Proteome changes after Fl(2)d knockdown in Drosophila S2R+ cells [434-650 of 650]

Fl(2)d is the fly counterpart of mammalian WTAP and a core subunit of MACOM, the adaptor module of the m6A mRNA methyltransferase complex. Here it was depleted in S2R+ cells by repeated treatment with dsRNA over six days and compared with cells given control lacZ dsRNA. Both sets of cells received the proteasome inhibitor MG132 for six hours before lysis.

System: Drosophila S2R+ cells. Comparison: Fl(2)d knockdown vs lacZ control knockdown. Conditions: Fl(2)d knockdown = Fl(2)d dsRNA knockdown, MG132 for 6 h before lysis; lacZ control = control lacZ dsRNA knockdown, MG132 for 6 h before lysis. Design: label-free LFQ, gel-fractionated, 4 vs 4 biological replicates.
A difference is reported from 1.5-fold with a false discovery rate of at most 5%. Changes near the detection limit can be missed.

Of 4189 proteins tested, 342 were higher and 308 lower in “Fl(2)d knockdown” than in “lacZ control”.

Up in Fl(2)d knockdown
* Insulin receptor substrate 1 (chico) [Q9XTN2]: 1.7×
* Splicing factor U2af 38 kDa subunit (U2af38) [Q94535]: 1.7×
* RE22038p (Dmel\CG2202) [Q9VZ63]: 1.7×
* Protein cueball (cue) [Q95RU0]: 1.7×
* Tay bridge, isoform D (tay) [X2JC54]: 1.7×
* RNA-binding protein pno1 (l(1)G0004) [Q9VR89]: 1.7×
* LD27256p (Dmel\CG8237) [Q7JXC6]: 1.7×
* LD37574p (yps) [Q95RE4]: 1.7×
* Polypeptide N-acetylgalactosaminyltransferase 5 (Pgant5) [Q6WV17]: 1.7×
* CG2186, isoform A (CG2186) [Q9VZ60]: 1.7×
* ADP-ribosylarginine hydrolase CG2909 (CG2909) [Q9W2W5]: 1.7×
* Protein phosphatase PP2A 55 kDa regulatory subunit (tws) [P36872]: 1.7×
* ADP-ribosylation factor GTPase activating protein 3, isoform E (ArfGAP3) [M9PGG0]: 1.7×
* EG:8D8.4 protein (fs(1)N) [O46307]: 1.7×
* Geminin (geminin) [Q7JX41]: 1.7×
* Eukaryotic translation initiation factor 3 subunit I (eIF3i) [O02195]: 1.7×
* LIM domain kinase 1 (LIMK1) [Q8IR79]: 1.7×
* Cyclin Y, isoform A (CycY) [Q9VKF0]: 1.6×
* Protein transport protein Sec61 subunit beta (Sec61beta) [Q7JZN0]: 1.6×
* CG1161, isoform C (CG1161) [Q59E06]: 1.6×
* Peptidyl-prolyl cis-trans isomerase (Dmel\CG11858) [Q9VBU4]: 1.6×
* Sulfite oxidase, mitochondrial (shop) [Q9VWP4]: 1.6×
* Protein bunched, class 2/F/G isoform (bun) [Q24523]: 1.6×
* IP05441p (Dmel\CG31937) [Q9VQ39]: 1.6×
* Probable rRNA-processing protein EBP2 homolog (CG1542) [Q9V9Z9]: 1.6×
* Protein abnormal spindle (asp) [Q9VC45]: 1.6×
* SUMO-conjugating enzyme (lwr) [Q7KNM2]: 1.6×
* DNA-directed RNA polymerases I, II, and III subunit RPABC4 (Polr2K) [Q6IGE3]: 1.6×
* Reduction of Rh1, isoform A (roh) [Q0E8X7]: 1.6×
* Rho GTPase-activating protein Graf (Graf) [X2JDY8]: 1.6×
* Cytochrome b5 (Cyt-b5) [Q9V4N3]: 1.6×
* Dizzy isoform CII (PDZ-GEF) [B7Z026]: 1.6×
* FI03282p (pkaap) [Q9V3I3]: 1.6×
* Phosphatidylinositol 4-phosphate 5-kinase type-1 sktl (sktl) [Q9W2R3]: 1.6×
* Glycosylphosphatidylinositol anchor attachment 1 ortholog (GAA1) [Q9W464]: 1.6×
* Uncharacterized protein, isoform I (CG4564) [M9PGK3]: 1.6×
* tRNA selenocysteine-associated protein 1 (Secp43) [Q8SXG7]: 1.6×
* Leucine-rich repeat and calponin homology domain-containing protein (Lrch) [Q960C5]: 1.6×
* Molting defective, isoform F (mld) [A0A0B4K6J3]: 1.6×
* LD23779p (Tsc1) [Q9VCC9]: 1.6×
* E3 ubiquitin-protein ligase Bre1 (Bre1) [Q9VRP9]: 1.6×
* AarF domain-containing kinase 1 (Adck1) [Q9W133]: 1.6×
* LD19544p (Dmel\CG2608) [Q9VIL2]: 1.6×
* V-type proton ATPase 16 kDa proteolipid subunit c (Vha16-1) [P23380]: 1.6×
* Uncharacterized protein, isoform C (CG11857) [A0A140SRF8]: 1.6×
* REST corepressor (CoRest) [Q59E36]: 1.6×
* PTB domain-containing adapter protein ced-6 (ced-6) [Q7JUY7]: 1.6×
* Mitochondrial ribonuclease P protein 1 homolog (rswl) [Q7JUX9]: 1.6×
* CG4266, isoform A (CG4266) [Q9W2K4]: 1.6×
* Transcription factor Dp (Dp) [Q24318]: 1.6×
* Protein valois (vls) [Q9VIP8]: 1.6×
* CG6479, isoform C (CG6479-RB) [M9PFY2]: 1.6×
* LYR motif-containing protein 4 homolog (bcn92) [O46098]: 1.6×
* 39 kDa FK506-binding nuclear protein (Fkbp39) [P54397]: 1.6×
* AT03632p (Dmel\CG6310) [Q8T4C9]: 1.6×
* CG2924, isoform A (CG2924) [Q29R09]: 1.6×
* Precursor RNA processing 3, isoform B (Prp3) [Q8MRG6]: 1.6×
* Pre-mRNA-splicing factor 38 (Prp38) [Q7JVL3]: 1.6×
* Anillin (scra) [Q9V4P1]: 1.6×
* Heat shock protein 26 (Hsp26) [P02517]: 1.6×
* Something that sticks like glue, isoform A (snama) [Q9XZ21]: 1.6×
* Activity-regulated cytoskeleton associated protein 2 (Arc2) [Q7JV70]: 1.6×
* Protein CLP1 homolog (cbc) [Q7K284]: 1.6×
* ZAP3, isoform C (ZAP3) [Q9W2Y5]: 1.6×
* CG1092, isoform C (CG1092) [Q9VMZ9]: 1.6×
* Another transcription unit protein (Atu) [Q94546]: 1.6×
* LD05335p (ZnT41F) [Q8T0G1]: 1.6×
* FK506-binding protein 14 ortholog, isoform A (Fkbp14) [Q9V3V2]: 1.6×
* Xaa-Pro aminopeptidase ApepP (ApepP) [Q9VJG0]: 1.6×
* HDC05827 (Dmel\CG34228) [Q6IGN6]: 1.6×
* Ubiquinol-cytochrome c reductase complex assembly factor 1 (Uqcc1) [Q9VRZ7]: 1.6×
* RH42690p (Dmel\CG3198) [Q9W3X8]: 1.6×
* LD11307p (Dmel\CG8545) [A1Z909]: 1.6×
* Pre-mRNA-processing factor 17 (CDC40) [Q9VD52]: 1.6×
* CG2023, isoform A (CG2023) [Q9VNI9]: 1.6×
* LD03592p (Snap29) [Q9W1I8]: 1.6×
* Pih1D1, isoform D (Pih1D1) [Q9VK58]: 1.6×
* Otefin (Ote) [P20240]: 1.6×
* RRP15-like protein (CG3817) [Q9VFE6]: 1.6×
* G2/mitotic-specific cyclin-A (CycA) [P14785]: 1.6×
* Probable Golgi SNAP receptor complex member 2 (Membrin) [Q9VRL2]: 1.6×
* Ubiquitin-conjugating enzyme E2 S (CG8188) [Q9VX25]: 1.6×
* Sec16 ortholog, isoform E (Sec16) [A8JUU1]: 1.6×
* Microsomal triacylglycerol transfer protein (Mtp) [Q9VIH3]: 1.6×
* AT19154p (Scox) [Q9VMX4]: 1.6×
* Glutaredoxin-related protein 5, mitochondrial (Grx5) [Q8SXQ5]: 1.6×
* Neuralized-like protein 2 (Dmel\CG3894) [Q9W112]: 1.6×
* FI06463p (l(2)SH0834) [Q9VKZ9]: 1.6×
* Receptor-mediated endocytosis protein 6 homolog (CG1657) [Q9VZ08]: 1.5×
* Protein-L-isoaspartate(D-aspartate) O-methyltransferase (Pcmt) [Q27869]: 1.5×
* Syntaxin-5 (Syx5) [Q24509]: 1.5×
* Double parked, isoform A (dup) [Q7JVY2]: 1.5×
* DnaJ homolog subfamily C member 17 (Dmel\CG17187) [Q9VGR0]: 1.5×
* Deoxyribonuclease TATDN1 (Dmel\CG3308) [Q9VDC1]: 1.5×
* LD18447p (mRF1) [Q9VK20]: 1.5×
* U3 small nucleolar RNA-associated protein 15 homolog (Dmel\CG3071) [Q9W4Z9]: 1.5×
* CG7971, isoform A (CG7971) [Q7YZ99]: 1.5×
* Ribosome biogenesis regulatory protein (CG32409) [Q8I937]: 1.5×
* DNA repair protein Rad51 homolog (spn-A) [Q27297]: 1.5×
* Claspin (Claspin) [Q8IRB5]: 1.5×
* Protein fem-1 homolog B (Fem-1) [A1ZBY1]: 1.5×
* Transcription initiation factor TFIID subunit 6 (Taf6) [P49847]: 1.5×
* Hsp70/Hsp90 organizing protein homolog (Hop) [Q9VPN5]: 1.5×
* Calcium-transporting ATPase (SPoCk) [Q9VNR2]: 1.5×
* Golgi complex-localized glycoprotein 1, isoform A (Glg1) [Q9VP27]: 1.5×
* LD38375p (Dmel\CG7728) [Q9VVC9]: 1.5×
* Zinc finger protein piragua (prg) [Q9VLK8]: 1.5×
* LD24721p (Sgt) [Q9VJD4]: 1.5×
* Ribonuclease H2 subunit B (CG11164) [Q9VYA4]: 1.5×
* CG1109, isoform A (CG1109) [Q9VNG2]: 1.5×
* GH11824p (POLDIP2) [Q9VNC0]: 1.5×
* Methionine aminopeptidase 1 (CG13630) [Q9VC48]: 1.5×
* CG4538, isoform A (CG4538-RA) [Q9VDS7]: 1.5×
* LD15904p (pzg) [Q9VP57]: 1.5×
* IGF-II mRNA-binding protein (Imp) [Q9VZ69]: 1.5×
* ADAM10 endopeptidase (kuz) [Q59DZ3]: 1.5×
* Ribosomal RNA processing protein 1 homolog (Nnp-1) [Q9VJZ7]: 1.5×
* CG7656, isoform A (CG7656-RA) [Q8IQM5]: 1.5×
* Ubiquitin carboxyl-terminal hydrolase 36 (scny) [Q9VRP5]: 1.5×
* Protein farnesyltransferase subunit beta (Fntb) [Q9VEV7]: 1.5×
* DnaJ homolog subfamily C member 21 (BcDNA:GH03108) [Q9W0X8]: 1.5×
* CG9784, isoform A (CG9784) [Q9VXE7]: 1.5×
* Vacuolar protein sorting 20, isoform A (Vps20) [Q9W236]: 1.5×
* CG6272, isoform A (CG6272) [Q9VTE8]: 1.5×

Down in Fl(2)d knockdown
* Small ribosomal subunit protein eS4 (RpS4) [P41042]: 1.6×
* Adenosine 5'-monophosphoramidase HINT3 (BP1006) [Q6IIA4]: 1.6×
* Protein VAC14 homolog (Dmel\CG5608) [Q9VG59]: 1.6×
* Aldehyde oxidase 3, isoform A (CG6045-RA) [Q9VF51]: 1.6×
* Heat shock factor protein (Hsf) [P22813]: 1.6×
* Tubulin-specific chaperone D (Tbcd) [Q9VQ78]: 1.6×
* Serine/threonine-protein kinase fused (fu) [P23647]: 1.6×
* Peroxin 14 (Pex14) [Q9VPB8]: 1.6×
* Thioredoxin reductase-like selenoprotein T homolog CG3887 (SelT) [Q9VMV6]: 1.6×
* Globin 1, isoform A (glob1) [Q9VF15]: 1.6×
* Haloacid dehalogenase-like hydrolase domain-containing protein 2 (15010468) [Q9VLM9]: 1.6×
* Fumble, isoform B (fbl) [Q9VPG5]: 1.6×
* Glia maturation factor (GMF) [Q9VJL6]: 1.6×
* CG3358, isoform E (CG3358) [Q7JUN9]: 1.6×
* Guanine nucleotide-releasing factor 2 (C3G) [O77086]: 1.6×
* HEAT repeat-containing protein 6 (Dmel\CG16989) [Q9W5D3]: 1.6×
* Uncharacterized protein (CG42487) [E1JIZ7]: 1.6×
* Unconventional myosin IC (Myo61F) [Q23979]: 1.6×
* Synaptobrevin (Syb) [P18489]: 1.6×
* LP10161p (Dmel\CG17068) [Q9VR80]: 1.6×
* Electrogenic aspartate/glutamate antiporter Aralar, mitochondrial (Aralar) [Q9VA73]: 1.6×
* Acetyl-coenzyme A synthetase (AcCoAS) [Q9VP61]: 1.6×
* Mothers against decapentaplegic homolog (Med) [Q8IMG6]: 1.6×
* Charged multivesicular body protein 1, isoform A (Chmp1) [Q95SH2]: 1.6×
* Regulator of MON1-CCZ1 complex (Bulli) [Q9VRX1]: 1.6×
* Uncharacterized protein, isoform A (CG17233) [Q8IQV6]: 1.6×
* Borealin (borr) [Q9VLD6]: 1.6×
* Farnesyl pyrophosphate synthase (Fpps) [Q7KN61]: 1.6×
* Inositol hexakisphosphate and diphosphoinositol-pentakisphosphate kinase (l(1)G0196) [Q9VR59]: 1.6×
* Mitochondrial import receptor subunit TOM40 homolog 1 (Tom40) [Q9U4L6]: 1.6×
* Transcription factor BTF3 (bic) [Q7KM15]: 1.6×
* Cyclin-dependent kinase 9 (Cdk9) [O17432]: 1.6×
* GH12955p (Wdr81) [Q9VKD0]: 1.6×
* Organic cation transporter-like protein (Orct2) [Q95R48]: 1.6×
* CG2065, isoform A (CG2065) [Q7JYX2]: 1.6×
* EG:115C2.4 protein (skpA) [O77430]: 1.6×
* Probable prefoldin subunit 5 (Pfdn5) [Q9VCZ8]: 1.6×
* LP09696p (Tango9) [Q9VGF5]: 1.6×
* CG1718, isoform D (CG1718) [M9PHQ1]: 1.6×
* SREBP cleavage activating protein (SCAP) [A1Z6J2]: 1.6×
* Probable DNA replication complex GINS protein PSF2 (Psf2) [Q9VQY9]: 1.6×
* Ribonuclease X25 (RNaseX25) [Q9VSC3]: 1.6×
* DEAD-box helicase Dbp80 (Dbp80) [O61305]: 1.6×
* GPI ethanolamine phosphate transferase 3, catalytic subunit (PIG-O) [A1ZB84]: 1.6×
* Icarus, isoform A (ics) [Q9V428]: 1.5×
* LD14127p (Polr1E) [Q9VE94]: 1.5×
* Nucleolar protein 16 (BcDNA:RE07994) [Q9V9U9]: 1.5×
* Methionine aminopeptidase 2 (und) [Q9VL89]: 1.5×
* LD27118p (Magi) [Q9W2L2]: 1.5×
* Autophagy-related 4b (Atg4b) [Q9VF80]: 1.5×
* Adaptor protein complex 2, sigma subunit (AP-2sigma) [Q9VDC3]: 1.5×
* RNA polymerase II transcriptional coactivator (Ssb-c31a) [Q9VLR5]: 1.5×
* Sodium-dependent transporter bedraggled (bdg) [Q0E961]: 1.5×
* Peptidyl-prolyl cis-trans isomerase (Cyp1) [P25007]: 1.5×
* Zinc transporter foi (foi) [Q9VSL7]: 1.5×
* Uncharacterized protein, isoform A (CG14200) [Q9VWH5]: 1.5×
* Ceramide phosphoethanolamine synthase (Cpes) [O77475]: 1.5×
* Delta(3,5)-Delta(2,4)-dienoyl-CoA isomerase, mitochondrial (Dmel\CG9577) [Q9W5W8]: 1.5×
* G protein-coupled receptor kinase 1 (Gprk1) [P32865]: 1.5×
* Zipper, isoform C (zip) [Q59E58]: 1.5×
* Focal adhesion kinase, isoform F (Fak) [E1JGM8]: 1.5×
* Furin-like protease 2 (Fur2) [P30432]: 1.5×
* Adaptor protein complex AP-3 small chain sigma3 (or) [Q9W1E8]: 1.5×
* FI21262p1 (snz) [Q9W3N0]: 1.5×
* Prominin-like protein (promL) [P82295]: 1.5×
* Peroxin 11 (Pex11) [Q7JZE1]: 1.5×
* Sex-regulated protein janus-A (janA) [P20348]: 1.5×
* SAXO downstream of blistered (CG30069) [A1Z9M5]: 1.5×
* Small ribosomal subunit protein uS12 (RpS23) [Q8T3U2]: 1.5×
* LD39455p (Dmel\CG1951) [Q9VAR0]: 1.5×
* Charged multivesicular body protein 5 (Vps60) [Q9VVI9]: 1.5×
* Transmembrane emp24 domain-containing protein bai (bai) [Q8SXY6]: 1.5×
* GH11193p (Rab18) [Q9W4A0]: 1.5×
* Small ribosomal subunit protein uS8A (RpS15Aa/RpS15Ab) [P48149]: 1.5×
* Wbp2 ortholog, isoform F (Wbp2) [M9PFH0]: 1.5×
* Protein elav (elav) [P16914]: 1.5×
* Embryonic polarity protein dorsal (dl) [P15330]: 1.5×
* RNA-binding protein Unr (Unr) [B7Z0E2]: 1.5×
* Serine/threonine-protein kinase hippo (hpo) [Q8T0S6]: 1.5×
* Organic cation transporter protein (Orct) [Q9VCA2]: 1.5×
* Alpha-1,2-mannosyltransferase Alg9 (Alg9) [Q9VBV8]: 1.5×
* Rab3 GTPase-activating protein non-catalytic subunit (Rab3-GAP) [Q9VKB9]: 1.5×
* CG5174, isoform H (CG5174) [Q7JRI6]: 1.5×
* Timeout (timeout) [Q8INH7]: 1.5×
* GH01188p (Dmel\CG5886) [Q9VBL3]: 1.5×
* Gryzun (gry) [Q8IRE3]: 1.5×
* Telomerase Cajal body protein 1 homolog (WDR79) [Q6NL34]: 1.5×
* Small ribosomal subunit protein uS9 (RpS16) [Q9W237]: 1.5×
* Rhomboid-like protein (rho-4) [Q9VYW6]: 1.5×
* GEO06356p1 (Uev1A) [Q9VRL1]: 1.5×
* Glyoxylate reductase/hydroxypyruvate reductase (CG9332) [Q8INU6]: 1.5×
* Aps, isoform A (Aps) [Q7JVG2]: 1.5×
* Aspartyl beta-hydroxylase variant 1 (Asph) [Q9GQ82]: 1.5×